== MRPL10 (Large ribosomal subunit protein uL10m), Bos taurus ==

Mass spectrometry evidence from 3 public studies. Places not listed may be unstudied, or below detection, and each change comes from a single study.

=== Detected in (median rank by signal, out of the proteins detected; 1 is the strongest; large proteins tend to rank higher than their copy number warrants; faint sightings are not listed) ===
myoblasts; no. 1400 of 4800 (1 study)
kidney; no. 3200 of 5200 (1 study)

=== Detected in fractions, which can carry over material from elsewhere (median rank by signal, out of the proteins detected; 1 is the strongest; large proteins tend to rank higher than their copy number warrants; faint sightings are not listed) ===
heart, mitochondria; no. 870 of 3500 (1 study)